Cimip2c (Ciliary microtubule inner protein 2C), Mus musculus [Q9DAS2]

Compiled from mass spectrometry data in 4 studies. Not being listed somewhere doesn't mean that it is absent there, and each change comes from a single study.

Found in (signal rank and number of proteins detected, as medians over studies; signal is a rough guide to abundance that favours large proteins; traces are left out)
  sperm — rank 1500 of 4600 (2 studies, 1400 to 1600)

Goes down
  Tmem232 knockout vs wild type, in sperm from the cauda epididymis of 8-week-old male mice: 2.4-fold (n=3)

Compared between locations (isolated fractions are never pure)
  lung vs liver, in Mus musculus membranes: quantified only in Liver untreated (n=3)